DMAP1 (DNA methyltransferase 1 associated protein 1), Gallus gallus

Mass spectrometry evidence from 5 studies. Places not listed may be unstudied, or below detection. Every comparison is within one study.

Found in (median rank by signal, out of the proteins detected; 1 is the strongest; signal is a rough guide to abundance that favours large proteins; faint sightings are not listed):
bursa of Fabricius (Gallus gallus with Reticuloendotheliosis virus) | #1600 of 5600 (1 study)
chondrogenic micromass culture | #2500 of 5900 (1 study)
midbrain | #2500 of 5800 (1 study)
DT40 cells | #2400 of 4100 (1 study)
brain | #3100 of 6300 (1 study)

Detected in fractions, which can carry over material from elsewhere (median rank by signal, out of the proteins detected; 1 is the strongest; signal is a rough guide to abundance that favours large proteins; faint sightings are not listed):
DT40 cells, chromatin | #1300 of 5700 (1 study)

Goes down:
day 15 vs day 1 of chondrogenic culture — chondrogenic micromass cultures from chicken embryonic limb bud chondroprogenitor cells — 2.3x (n=3)
day 6 vs day 1 of chondrogenic culture — chondrogenic micromass cultures from chicken embryonic limb bud chondroprogenitor cells — 3.2x (n=3)